Mus musculus Rnls (Renalase) [A7RDN6]

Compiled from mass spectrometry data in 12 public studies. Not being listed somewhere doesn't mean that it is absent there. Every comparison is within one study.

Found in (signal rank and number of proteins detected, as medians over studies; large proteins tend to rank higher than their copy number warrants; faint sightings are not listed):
* testis [no. 1200 of 4800 (6 studies, 480 to 6400)]
* rectus femoris muscle [no. 1500 of 2700 (1 study)]
* late 2-cell embryo [no. 3000 of 5200 (2 studies, 2500 to 3400)]
* epididymal white adipose tissue [no. 2800 of 4400 (1 study)]
* kidney glomerulus [no. 5000 of 8800 (1 study)]

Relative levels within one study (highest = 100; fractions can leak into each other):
* heart 100, skeletal muscle 34

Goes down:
* human aromatase overexpression (AROM+) vs wild type — testis of 11-month-old male mice — 2.7-fold (n=3)